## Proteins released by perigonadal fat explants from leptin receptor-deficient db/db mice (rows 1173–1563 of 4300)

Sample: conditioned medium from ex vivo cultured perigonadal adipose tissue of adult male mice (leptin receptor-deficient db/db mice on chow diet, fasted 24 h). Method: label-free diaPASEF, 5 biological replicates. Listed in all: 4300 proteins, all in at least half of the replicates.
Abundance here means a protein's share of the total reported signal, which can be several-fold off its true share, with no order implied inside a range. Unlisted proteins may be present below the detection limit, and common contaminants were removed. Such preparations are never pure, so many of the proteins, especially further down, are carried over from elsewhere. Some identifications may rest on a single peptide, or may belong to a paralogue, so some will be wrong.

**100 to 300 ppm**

| gene name | accession | protein |
| --- | --- | --- |
| Aacs | Q9D2R0 | Acetoacetyl-CoA synthetase |
| Abl2 | Q4JIM5 | Tyrosine-protein kinase ABL2 |
| Ablim1 | Q8K4G5 | Actin-binding LIM protein 1 |
| Acacb | E9Q4Z2 | Acetyl-CoA carboxylase 2 |
| Acad9 | Q8JZN5 | Complex I assembly factor ACAD9, mitochondrial |
| Acot2 | Q9QYR9 | Acyl-coenzyme A thioesterase 2, mitochondrial |
| Adprs | Q8CG72 | ADP-ribosylhydrolase ARH3 |
| Aebp1 | Q640N1 | Adipocyte enhancer-binding protein 1 |
| Aip | O08915 | AH receptor-interacting protein |
| Akr1b8 | P45377 | Aldose reductase-related protein 2 |
| Aldh5a1 | Q8BWF0 | Succinate-semialdehyde dehydrogenase, mitochondrial |
| Ampd3 | O08739 | AMP deaminase 3 |
| Anp32b | Q9EST5 | Acidic leucine-rich nuclear phosphoprotein 32 family member B |
| Anxa6 | P14824 | Annexin A6 |
| Aox1 | O54754 | Aldehyde oxidase 1 |
| Apex1 | P28352 | DNA repair nuclease/redox regulator APEX1 |
| Bag5 | Q8CI32 | BAG family molecular chaperone regulator 5 |
| Bcam | Q9R069 | Basal cell adhesion molecule |
| Bola2 | Q8BGS2 | BolA-like protein 2 |
| Bola3 | Q8CEI1 | BolA-like protein 3 |
| Brox | Q8K2Q7 | BRO1 domain-containing protein BROX |
| Btf3l4 | Q9CQH7 | Transcription factor BTF3 homolog 4 |
| Btn2a2 | A4QPC6 | Butyrophilin subfamily 2 member A2 |
| Carmil1 | Q6EDY6 | F-actin-uncapping protein LRRC16A |
| Cars1 | Q9ER72 | Cysteine--tRNA ligase, cytoplasmic |
| Cct4 | P80315 | T-complex protein 1 subunit delta |
| Cct7 | P80313 | T-complex protein 1 subunit eta |
| Cd2ap | Q9JLQ0 | CD2-associated protein |
| Chmp4b | Q9D8B3 | Charged multivesicular body protein 4b |
| Chp1 | P61022 | Calcineurin B homologous protein 1 |
| Cirbp | P60824 | Cold-inducible RNA-binding protein |
| Clip1 | Q922J3 | CAP-Gly domain-containing linker protein 1 |
| Clip2 | Q9Z0H8 | CAP-Gly domain-containing linker protein 2 |
| Cluh | Q5SW19 | Clustered mitochondria protein homolog |
| Clybl | Q8R4N0 | Citramalyl-CoA lyase, mitochondrial |
| Col2a1 | P28481 | Collagen alpha-1(II) chain |
| Col4a2 | P08122 | Collagen alpha-2(IV) chain |
| Col6a1 | Q04857 | Collagen alpha-1(VI) chain |
| Commd10 | Q8JZY2 | COMM domain-containing protein 10 |
| Coro7 | Q9D2V7 | Coronin-7 |
| Cpb2 | Q9JHH6 | Carboxypeptidase B2 |
| Creg1 | O88668 | Protein CREG1 |
| Cth | Q8VCN5 | Cystathionine gamma-lyase |
| Cul3 | Q9JLV5 | Cullin-3 |
| Cuta | Q9CQ89 | Protein CutA |
| Cxcl1 | P12850 | Growth-regulated alpha protein |
| Cyb5r3 | Q9DCN2 | NADH-cytochrome b5 reductase 3 |
| Ddx3y | Q62095 | ATP-dependent RNA helicase DDX3Y |
| Denr | Q9CQJ6 | Density-regulated protein |
| Dnaja2 | Q9QYJ0 | DnaJ homolog subfamily A member 2 |
| Dnm1l | Q8K1M6 | Dynamin-1-like protein |
| Dusp23 | Q6NT99 | Dual specificity protein phosphatase 23 |
| Ecm1 | Q61508 | Extracellular matrix protein 1 |
| Eif3e | P60229 | Eukaryotic translation initiation factor 3 subunit E |
| Eif3k | Q9DBZ5 | Eukaryotic translation initiation factor 3 subunit K |
| Eif4g2 | Q62448 | Eukaryotic translation initiation factor 4 gamma 2 |
| Epb41l3 | Q9WV92 | Band 4.1-like protein 3 |
| Erp44 | Q9D1Q6 | Endoplasmic reticulum resident protein 44 |
| Etfrf1 | Q91V16 | Electron transfer flavoprotein regulatory factor 1 |
| Fam114a2 | Q8VE88 | Protein FAM114A2 |
| Fbln1 | Q08879 | Fibulin-1 |
| G3bp1 | P97855 | Ras GTPase-activating protein-binding protein 1 |
| Gabarapl1 | Q8R3R8 | Gamma-aminobutyric acid receptor-associated protein-like 1 |
| Gabarapl2 | P60521 | Gamma-aminobutyric acid receptor-associated protein-like 2 |
| Gmppb | Q8BTZ7 | Mannose-1-phosphate guanylyltransferase catalytic subunit beta |
| Gnai2 | P08752 | Guanine nucleotide-binding protein G(i) subunit alpha-2 |
| Gpx5 | P21765 | Epididymal secretory glutathione peroxidase |
| Gspt1 | Q8R050 | Eukaryotic peptide chain release factor GTP-binding subunit ERF3A |
| Gsr | P47791 | Glutathione reductase, mitochondrial |
| Gsta4 | P24472 | Glutathione S-transferase A4 |
| H1-1 | P43275 | Histone H1.1 |
| Hdgfl2 | Q3UMU9 | Hepatoma-derived growth factor-related protein 2 |
| Hdhd3 | Q9CYW4 | Haloacid dehalogenase-like hydrolase domain-containing protein 3 |
| Hexa | P29416 | Beta-hexosaminidase subunit alpha |
| Hmgn5 | Q9JL35 | High mobility group nucleosome-binding domain-containing protein 5 |
| Hmox2 | O70252 | Heme oxygenase 2 |
| Hnrnpu | Q8VEK3 | Heterogeneous nuclear ribonucleoprotein U |
| Hsbp1 | Q9CQZ1 | Heat shock factor-binding protein 1 |
| Igfbp4 | P47879 | Insulin-like growth factor-binding protein 4 |
| Iglc3 | P01845 | Ig lambda-3 chain C region |
| Ilk | O55222 | Scaffold protein ILK |
| Ipo7 | Q9EPL8 | Importin-7 |
| Iqgap2 | Q3UQ44 | Ras GTPase-activating-like protein IQGAP2 |
| Isyna1 | Q9JHU9 | Inositol-3-phosphate synthase 1 |
| Khsrp | Q3U0V1 | Far upstream element-binding protein 2 |
| Kyat1 | Q8BTY1 | Kynurenine--oxoglutarate transaminase 1 |
| Lamp2 | P17047 | Lysosome-associated membrane glycoprotein 2 |
| Letm1 | Q9Z2I0 | Mitochondrial proton/calcium exchanger protein |
| Lin7c | O88952 | Protein lin-7 homolog C |
| Lpp | Q8BFW7 | Lipoma-preferred partner homolog |
| Lrp1 | Q91ZX7 | Prolow-density lipoprotein receptor-related protein 1 |
| Lrrc47 | Q505F5 | Leucine-rich repeat-containing protein 47 |
| Lsm3 | P62311 | U6 snRNA-associated Sm-like protein LSm3 |
| Ltbp2 | O08999 | Latent-transforming growth factor beta-binding protein 2 |
| Man2b1 | O09159 | Lysosomal alpha-mannosidase |
| Memo1 | Q91VH6 | Protein MEMO1 |
| Mmrn2 | A6H6E2 | Multimerin-2 |
| Mob1a/Mob1b | Q921Y0 | MOB kinase activator 1A |
| Mocs2 | Q9Z223 | Molybdopterin synthase catalytic subunit |
| Mpi | Q924M7 | Mannose-6-phosphate isomerase |
| Nae1 | Q8VBW6 | NEDD8-activating enzyme E1 regulatory subunit |
| Ndufaf2 | Q59J78 | NADH dehydrogenase [ubiquinone] 1 alpha subcomplex assembly factor 2 |
| Nherf1 | P70441 | Na(+)/H(+) exchange regulatory cofactor NHE-RF1 |
| Nlrc3 | Q5DU56 | Protein NLRC3 |
| Npl | Q9DCJ9 | N-acetylneuraminate lyase |
| Nploc4 | P60670 | Nuclear protein localization protein 4 homolog |
| Nrdc | Q8BHG1 | Nardilysin |
| Nudt5 | Q9JKX6 | ADP-sugar pyrophosphatase |
| Ociad1 | Q9CRD0 | OCIA domain-containing protein 1 |
| Opa1 | P58281 | Dynamin-like GTPase OPA1, mitochondrial |
| Optn | Q8K3K8 | Optineurin |
| Oxr1 | Q4KMM3 | Oxidation resistance protein 1 |
| Pacsin2 | Q9WVE8 | Protein kinase C and casein kinase substrate in neurons protein 2 |
| Palld | Q9ET54 | Palladin |
| Pbdc1 | Q9D0B6 | Protein PBDC1 |
| Pfkp | Q9WUA3 | ATP-dependent 6-phosphofructokinase, platelet type |
| Pgm3 | Q9CYR6 | Phosphoacetylglucosamine mutase |
| Pgrmc1 | O55022 | Membrane-associated progesterone receptor component 1 |
| Phpt1 | Q9DAK9 | 14 kDa phosphohistidine phosphatase |
| Pitpna | P53810 | Phosphatidylinositol transfer protein alpha isoform |
| Ppm1f | Q8CGA0 | Protein phosphatase 1F |
| Ppme1 | Q8BVQ5 | Protein phosphatase methylesterase 1 |
| Ppp1ca | P62137 | Serine/threonine-protein phosphatase PP1-alpha catalytic subunit |
| Prps2 | Q9CS42 | Ribose-phosphate pyrophosphokinase 2 |
| Prxl2a | Q9CYH2 | Peroxiredoxin-like 2A |
| Psmc5 | P62196 | 26S proteasome regulatory subunit 8 |
| Psmd1 | Q3TXS7 | 26S proteasome non-ATPase regulatory subunit 1 |
| Pter | Q60866 | N-acetyltaurine hydrolase |
| Purb | O35295 | Transcriptional regulator protein Pur-beta |
| Pxdn | Q3UQ28 | Peroxidasin homolog |
| Qars1 | Q8BML9 | Glutamine--tRNA ligase |
| Rack1 | P68040 | Small ribosomal subunit protein RACK1 |
| Rbbp9 | O88851 | Serine hydrolase RBBP9 |
| Rock2 | P70336 | Rho-associated protein kinase 2 |
| Rpia | P47968 | Ribose-5-phosphate isomerase |
| Rpl13 | P47963 | Large ribosomal subunit protein eL13 |
| Rpl19 | P84099 | Large ribosomal subunit protein eL19 |
| Rpl27a | P14115 | Large ribosomal subunit protein uL15 |
| Rpl29 | P47915 | Large ribosomal subunit protein eL29 |
| Rps29 | P62274 | Small ribosomal subunit protein uS14 |
| Rps3 | P62908 | Small ribosomal subunit protein uS3 |
| Rps4x | P62702 | Small ribosomal subunit protein eS4 |
| Rtn2 | O70622 | Reticulon-2 |
| Sar1b | Q9CQC9 | Small COPII coat GTPase SAR1B |
| Sardh | Q99LB7 | Sarcosine dehydrogenase, mitochondrial |
| Sdc4 | O35988 | Syndecan-4 |
| Sh3glb2 | Q8R3V5 | Endophilin-B2 |
| Smoc1 | Q8BLY1 | SPARC-related modular calcium-binding protein 1 |
| Snrpb/Snrpn | P27048 | Small nuclear ribonucleoprotein-associated protein B |
| Spag9 | Q58A65 | C-Jun-amino-terminal kinase-interacting protein 4 |
| Strap | Q9Z1Z2 | Serine-threonine kinase receptor-associated protein |
| Sub1 | P11031 | Activated RNA polymerase II transcriptional coactivator p15 |
| Suclg1 | Q9WUM5 | Succinate--CoA ligase [ADP/GDP-forming] subunit alpha, mitochondrial |
| Sugt1 | Q9CX34 | Protein SGT1 homolog |
| Tbcd | Q8BYA0 | Tubulin-specific chaperone D |
| Thnsl2 | Q80W22 | Threonine synthase-like 2 |
| Timp2 | P25785 | Metalloproteinase inhibitor 2 |
| Tnks1bp1 | P58871 | 182 kDa tankyrase-1-binding protein |
| Tnpo2 | Q99LG2 | Transportin-2 |
| Tollip | Q9QZ06 | Toll-interacting protein |
| Tpm1 | P58771 | Tropomyosin alpha-1 chain |
| Trap1 | Q9CQN1 | Heat shock protein 75 kDa, mitochondrial |
| Trim28 | Q62318 | Transcription intermediary factor 1-beta |
| Tsc22d1 | P62500 | TSC22 domain family protein 1 |
| Txnrd2 | Q9JLT4 | Thioredoxin reductase 2, mitochondrial |
| U2af2 | P26369 | Splicing factor U2AF 65 kDa subunit |
| Vldlr | P98156 | Very low-density lipoprotein receptor |
| Vps13c | Q8BX70 | Intermembrane lipid transfer protein VPS13C |
| Wdr77 | Q99J09 | Methylosome protein WDR77 |
| Wdr91 | Q7TMQ7 | WD repeat-containing protein 91 |
| Zfp92 | Q62396 | Zinc finger protein 92 |
| Zscan20 | B2KFW1 | Zinc finger and SCAN domain-containing protein 20 |

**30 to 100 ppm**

| gene | protein id | name |
| --- | --- | --- |
| Aars1 | Q8BGQ7 | Alanine--tRNA ligase, cytoplasmic |
| Abat | P61922 | 4-aminobutyrate aminotransferase, mitochondrial |
| Abhd11 | Q8K4F5 | sn-1-specific diacylglycerol lipase ABHD11 |
| Acad10 | Q8K370 | Acyl-CoA dehydrogenase family member 10 |
| Acads | Q07417 | Short-chain specific acyl-CoA dehydrogenase, mitochondrial |
| Acadvl | P50544 | Very long-chain specific acyl-CoA dehydrogenase, mitochondrial |
| Ace | P09470 | Angiotensin-converting enzyme |
| Adss1 | P28650 | Adenylosuccinate synthetase isozyme 1 |
| Adss2 | P46664 | Adenylosuccinate synthetase isozyme 2 |
| Agpat2 | Q8K3K7 | 1-acyl-sn-glycerol-3-phosphate acyltransferase beta |
| Akt2 | Q60823 | RAC-beta serine/threonine-protein kinase |
| Ank2 | Q8C8R3 | Ankyrin-2 |
| Anxa5 | P48036 | Annexin A5 |
| Ap1g1 | P22892 | AP-1 complex subunit gamma-1 |
| Ap1s1 | P61967 | AP-1 complex subunit sigma-1A |
| Ap3d1 | O54774 | AP-3 complex subunit delta-1 |
| Apeh | Q8R146 | Acylamino-acid-releasing enzyme |
| Aplp2 | Q06335 | Amyloid beta precursor like protein 2 |
| Appl1 | Q8K3H0 | DCC-interacting protein 13-alpha |
| Arpp19 | P56212 | cAMP-regulated phosphoprotein 19 |
| Arrb1 | Q8BWG8 | Beta-arrestin-1 |
| As3mt | Q91WU5 | Arsenite methyltransferase |
| Asah1 | Q9WV54 | Acid ceramidase |
| Atg16l1 | Q8C0J2 | Autophagy-related protein 16-1 |
| Atl2 | Q6PA06 | Atlastin-2 |
| Babam1 | Q3UI43 | BRISC and BRCA1-A complex member 1 |
| Bid | P70444 | BH3-interacting domain death agonist |
| Btd | Q8CIF4 | Biotinidase |
| C4bpa | P08607 | C4b-binding protein |
| C5 | P06684 | Complement C5 |
| C9 | P06683 | Complement component C9 |
| Canx | P35564 | Calnexin |
| Casp3 | P70677 | Caspase-3 |
| Ccdc22 | Q9JIG7 | Coiled-coil domain-containing protein 22 |
| Ccdc43 | Q9CR29 | Coiled-coil domain-containing protein 43 |
| Cdc37 | Q61081 | Hsp90 co-chaperone Cdc37 |
| Cdh13 | Q9WTR5 | Cadherin-13 |
| Cdk5rap3 | Q99LM2 | CDK5 regulatory subunit-associated protein 3 |
| Cdkn2c | Q60772 | Cyclin-dependent kinase 4 inhibitor C |
| Chmp2a | Q9DB34 | Charged multivesicular body protein 2a |
| Ckmt1/Ckmt2 | P30275 | Creatine kinase U-type, mitochondrial |
| Col3a1 | P08121 | Collagen alpha-1(III) chain |
| Col4a1 | P02463 | Collagen alpha-1(IV) chain |
| Coq9 | Q8K1Z0 | Ubiquinone biosynthesis protein COQ9, mitochondrial |
| Csk | P41241 | Tyrosine-protein kinase CSK |
| Dag1 | Q62165 | Dystroglycan 1 |
| Dcps | Q9DAR7 | m7GpppX diphosphatase |
| Dctn1 | O08788 | Dynactin subunit 1 |
| Diaph1 | O08808 | Protein diaphanous homolog 1 |
| Dlat | Q8BMF4 | Dihydrolipoyllysine-residue acetyltransferase component of pyruvate dehydrogenase complex, mitochondrial |
| Dlg1 | Q811D0 | Disks large homolog 1 |
| Dnajb4 | Q9D832 | DnaJ homolog subfamily B member 4 |
| Dnm2 | P39054 | Dynamin-2 |
| Dok2 | O70469 | Docking protein 2 |
| Dpep1 | P31428 | Dipeptidase 1 |
| Dync1li2 | Q6PDL0 | Cytoplasmic dynein 1 light intermediate chain 2 |
| Eftud2 | O08810 | 116 kDa U5 small nuclear ribonucleoprotein component |
| Eif3b | Q8JZQ9 | Eukaryotic translation initiation factor 3 subunit B |
| Eif3m | Q99JX4 | Eukaryotic translation initiation factor 3 subunit M |
| Eif5b | Q05D44 | Eukaryotic translation initiation factor 5B |
| Elavl1 | P70372 | ELAV-like protein 1 |
| Ephx1 | Q9D379 | Epoxide hydrolase 1 |
| Faf1 | P54731 | FAS-associated factor 1 |
| Faim | Q9WUD8 | Fas apoptotic inhibitory molecule 1 |
| Farsa | Q8C0C7 | Phenylalanine--tRNA ligase alpha subunit |
| Fdx2 | Q9CPW2 | Ferredoxin-2, mitochondrial |
| Fgf1 | P61148 | Fibroblast growth factor 1 |
| Fkbp4 | P30416 | Peptidyl-prolyl cis-trans isomerase FKBP4 |
| Flnb | Q80X90 | Filamin-B |
| Fnta | Q61239 | Protein farnesyltransferase/geranylgeranyltransferase type-1 subunit alpha |
| Fuom | Q8R2K1 | Fucose mutarotase |
| Gak | Q99KY4 | Cyclin-G-associated kinase |
| Gga2 | Q6P5E6 | ADP-ribosylation factor-binding protein GGA2 |
| Ggct | Q9D7X8 | Gamma-glutamylcyclotransferase |
| Git2 | Q9JLQ2 | ARF GTPase-activating protein GIT2 |
| Glrx | Q9QUH0 | Glutaredoxin-1 |
| Gmfg | Q9ERL7 | Glia maturation factor gamma |
| Gnaq | P21279 | Guanine nucleotide-binding protein G(q) subunit alpha |
| Gnas | Q6R0H6 | Protein ALEX |
| Golga2 | Q921M4 | Golgin subfamily A member 2 |
| Got1 | P05201 | Aspartate aminotransferase, cytoplasmic |
| Gripap1 | Q8VD04 | GRIP1-associated protein 1 |
| Grpel1 | Q99LP6 | GrpE protein homolog 1, mitochondrial |
| Gsdme | Q9Z2D3 | Gasdermin-E |
| Gstm4 | Q8R5I6 | Glutathione S-transferase Mu 4 |
| Heph | Q9Z0Z4 | Hephaestin |
| Hint2 | Q9D0S9 | Adenosine 5'-monophosphoramidase HINT2 |
| Hip1 | Q8VD75 | Huntingtin-interacting protein 1 |
| Hk1 | P17710 | Hexokinase-1 |
| Hmbs | P22907 | Porphobilinogen deaminase |
| Hnrnpm | Q9D0E1 | Heterogeneous nuclear ribonucleoprotein M |
| Hspa2 | P17156 | Heat shock-related 70 kDa protein 2 |
| Igfbp6 | P47880 | Insulin-like growth factor-binding protein 6 |
| Iscu | Q9D7P6 | Iron-sulfur cluster assembly enzyme ISCU |
| Itsn1 | Q9Z0R4 | Intersectin-1 |
| Klc1 | O88447 | Kinesin light chain 1 |
| Kpna3 | O35344 | Importin subunit alpha-4 |
| Kpna4 | O35343 | Importin subunit alpha-3 |
| L3mbtl4 | B1B1A0 | Lethal(3)malignant brain tumor-like protein 4 |
| Lamtor5 | Q9D1L9 | Ragulator complex protein LAMTOR5 |
| Lcn2 | P11672 | Neutrophil gelatinase-associated lipocalin |
| Lcp2 | Q60787 | Lymphocyte cytosolic protein 2 |
| Lima1 | Q9ERG0 | LIM domain and actin-binding protein 1 |
| Lims2 | Q91XD2 | LIM and senescent cell antigen-like-containing domain protein 2 |
| Lrrfip1 | Q3UZ39 | Leucine-rich repeat flightless-interacting protein 1 |
| Lsm2 | O35900 | U6 snRNA-associated Sm-like protein LSm2 |
| Lsm4 | Q9QXA5 | U6 snRNA-associated Sm-like protein LSm4 |
| Lypla1 | P97823 | Acyl-protein thioesterase 1 |
| Lypla2 | Q9WTL7 | Acyl-protein thioesterase 2 |
| Lyve1 | Q8BHC0 | Lymphatic vessel endothelial hyaluronic acid receptor 1 |
| Map1lc3a | Q91VR7 | Microtubule-associated protein 1 light chain 3 alpha |
| Masp2 | Q91WP0 | Mannan-binding lectin serine protease 2 |
| Mbl2 | P41317 | Mannose-binding protein C |
| Metap2 | O08663 | Methionine aminopeptidase 2 |
| Mien1 | Q9CQ86 | Migration and invasion enhancer 1 |
| Mospd2 | Q9CWP6 | Motile sperm domain-containing protein 2 |
| Mri1 | Q9CQT1 | Methylthioribose-1-phosphate isomerase |
| Mrpl12 | Q9DB15 | Large ribosomal subunit protein bL12m |
| Msln | Q61468 | Mesothelin |
| Mvk | Q9R008 | Mevalonate kinase |
| Mvp | Q9EQK5 | Major vault protein |
| Myh11 | O08638 | Myosin-11 |
| Nagk | Q9QZ08 | N-acetyl-D-glucosamine kinase |
| Nck1 | Q99M51 | SH2/SH3 adapter protein Nck1 |
| Ndufa4 | Q62425 | Cytochrome c oxidase subunit NDUFA4 |
| Ndufa8 | Q9DCJ5 | NADH dehydrogenase [ubiquinone] 1 alpha subcomplex subunit 8 |
| Nhlrc2 | Q8BZW8 | NHL repeat-containing protein 2 |
| Nipbl | Q6KCD5 | Nipped-B-like protein |
| Nipsnap3b | Q9CQE1 | Protein NipSnap homolog 3B |
| Nisch | Q80TM9 | Nischarin |
| Nmt1 | O70310 | Glycylpeptide N-tetradecanoyltransferase 1 |
| Nolc1 | E9Q5C9 | Nucleolar and coiled-body phosphoprotein 1 |
| Npepl1 | Q6NSR8 | Probable aminopeptidase NPEPL1 |
| Nudt3 | Q9JI46 | Diphosphoinositol polyphosphate phosphohydrolase 1 |
| Nudt9 | Q8BVU5 | ADP-ribose pyrophosphatase, mitochondrial |
| Palm | Q9Z0P4 | Paralemmin-1 |
| Parp3 | Q3ULW8 | Protein mono-ADP-ribosyltransferase PARP3 |
| Pcbd2 | Q9CZL5 | Pterin-4-alpha-carbinolamine dehydratase 2 |
| Pdcl3 | Q8BVF2 | Phosducin-like protein 3 |
| Pde2a | Q922S4 | cGMP-dependent 3',5'-cyclic phosphodiesterase |
| Pex19 | Q8VCI5 | Peroxisomal biogenesis factor 19 |
| Phyhd1 | Q9DB26 | Phytanoyl-CoA dioxygenase domain-containing protein 1 |
| Phyhip | Q8K0S0 | Phytanoyl-CoA hydroxylase-interacting protein |
| Plbd2 | Q3TCN2 | Putative phospholipase B-like 2 |
| Plcb1 | Q9Z1B3 | 1-phosphatidylinositol 4,5-bisphosphate phosphodiesterase beta-1 |
| Plcd1 | Q8R3B1 | 1-phosphatidylinositol 4,5-bisphosphate phosphodiesterase delta-1 |
| Pld4 | Q8BG07 | 5'-3' exonuclease PLD4 |
| Plxdc2 | Q9DC11 | Plexin domain-containing protein 2 |
| Podn | Q7TQ62 | Podocan |
| Por | P37040 | NADPH--cytochrome P450 reductase |
| Ppcdc | Q8BZB2 | Phosphopantothenoylcysteine decarboxylase |
| Ppih | Q9D868 | Peptidyl-prolyl cis-trans isomerase H |
| Ppil1 | Q9D0W5 | Peptidyl-prolyl cis-trans isomerase-like 1 |
| Ppp1r12a | Q9DBR7 | Protein phosphatase 1 regulatory subunit 12A |
| Ppp1r2 | Q9DCL8 | Protein phosphatase inhibitor 2 |
| Ppp1r9b | Q6R891 | Neurabin-2 |
| Ppp3ca | P63328 | Protein phosphatase 3 catalytic subunit alpha |
| Prmt1 | Q9JIF0 | Protein arginine N-methyltransferase 1 |
| Psmb8 | P28063 | Proteasome subunit beta type-8 |
| Psme3ip1 | Q91WE2 | PSME3-interacting protein |
| Ptp4a1 | Q63739 | Protein tyrosine phosphatase type IVA 1 |
| Rab18 | P35293 | Ras-related protein Rab-18 |
| Rab21 | P35282 | Ras-related protein Rab-21 |
| Rab2a | P53994 | Ras-related protein Rab-2A |
| Rab5a | Q9CQD1 | Ras-related protein Rab-5A |
| Rabggta | Q9JHK4 | Geranylgeranyl transferase type-2 subunit alpha |
| Rala | P63321 | Ras-related protein Ral-A |
| Rbp1 | Q00915 | Retinol-binding protein 1 |
| Rnf114 | Q9ET26 | E3 ubiquitin-protein ligase RNF114 |
| Rpl15 | Q9CZM2 | Large ribosomal subunit protein eL15 |
| Rpl18a | P62717 | Large ribosomal subunit protein eL20 |
| Rpl28 | P41105 | Large ribosomal subunit protein eL28 |
| Rpl36 | P47964 | Large ribosomal subunit protein eL36 |
| Rpl6 | P47911 | Large ribosomal subunit protein eL6 |
| Rprd1b | Q9CSU0 | Regulation of nuclear pre-mRNA domain-containing protein 1B |
| Rps24 | P62849 | Small ribosomal subunit protein eS24 |
| Rps3a | P97351 | Small ribosomal subunit protein eS1 |
| Rps6ka3 | P18654 | Ribosomal protein S6 kinase alpha-3 |
| Rwdd1 | Q9CQK7 | RWD domain-containing protein 1 |
| Safb | D3YXK2 | Scaffold attachment factor B1 |
| Sbds | P70122 | Ribosome maturation protein SBDS |
| Sdsl | Q8R238 | Serine dehydratase-like |
| Serpina7 | P61939 | Thyroxine-binding globulin |
| Serpine1 | P22777 | Plasminogen activator inhibitor 1 |
| Sgcd | P82347 | Delta-sarcoglycan |
| Sh3bgrl2 | Q8BG73 | SH3 domain-binding glutamic acid-rich-like protein 2 |
| Shpk | Q9D5J6 | Sedoheptulokinase |
| Slc25a24 | Q8BMD8 | Mitochondrial adenyl nucleotide antiporter SLC25A24 |
| Snx18 | Q91ZR2 | Sorting nexin-18 |
| Snx4 | Q91YJ2 | Sorting nexin-4 |
| Sra1 | Q80VJ2 | Steroid receptor RNA activator 1 |
| Srgn | P13609 | Serglycin |
| Srp54 | P14576 | Signal recognition particle subunit SRP54 |
| Stab1 | Q8R4Y4 | Stabilin-1 |
| Stam2 | O88811 | Signal transducing adapter molecule 2 |
| Stat1 | P42225 | Signal transducer and activator of transcription 1 |
| Stxbp3 | Q60770 | Syntaxin-binding protein 3 |
| Synpo2 | Q91YE8 | Synaptopodin-2 |
| Tacc1 | Q6Y685 | Transforming acidic coiled-coil-containing protein 1 |
| Tbcc | Q8VCN9 | Tubulin-specific chaperone C |
| Tdrp | Q8C5P7 | Testis development-related protein |
| Tmed10 | Q9D1D4 | Transmembrane emp24 domain-containing protein 10 |
| Trappc4 | Q9ES56 | Trafficking protein particle complex subunit 4 |
| Txndc9 | Q9CQ79 | Thioredoxin domain-containing protein 9 |
| Uba2 | Q9Z1F9 | SUMO-activating enzyme subunit 2 |
| Ube2b | P63147 | Ubiquitin-conjugating enzyme E2 B |
| Ube2v1 | Q9CZY3 | Ubiquitin-conjugating enzyme E2 variant 1 |
| Ube2z | Q3UE37 | Ubiquitin-conjugating enzyme E2 Z |
| Ubl4a | P21126 | Ubiquitin-like protein 4A |
| Unc119 | Q9Z2R6 | Protein unc-119 homolog A |
| Uqcrh | P99028 | Cytochrome b-c1 complex subunit 6, mitochondrial |
| Urod | P70697 | Uroporphyrinogen decarboxylase |
| Vasn | Q9CZT5 | Vasorin |
| Vbp1 | P61759 | Prefoldin subunit 3 |
| Vps28 | Q9D1C8 | Vacuolar protein sorting-associated protein 28 homolog |
| Vti1b | O88384 | Vesicle transport through interaction with t-SNAREs homolog 1B |
| Wasf2 | Q8BH43 | Actin-binding protein WASF2 |
| Wfs1 | P56695 | Wolframin |
| Zpr1 | Q62384 | Zinc finger protein ZPR1 |